== Ran-binding protein M homolog (RANBPM) in Arabidopsis thaliana ==

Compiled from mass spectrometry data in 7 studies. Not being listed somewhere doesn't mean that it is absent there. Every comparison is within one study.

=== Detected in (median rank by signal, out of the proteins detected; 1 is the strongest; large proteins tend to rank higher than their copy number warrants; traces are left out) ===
* whole plant  #3100 of 8400 (2 studies, 2300 to 3900)
* cell suspension culture  #2500 of 4800 (1 study)
* mature pollen  #2200 of 3700 (1 study)
* seedling  #3100 of 5500 (2 studies, 2800 to 3400)
* seed  #5000 of 7800 (1 study)

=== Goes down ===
* Arabidopsis thaliana Col-0 plants | carbon starvation vs control with carbon | 2x (n=4)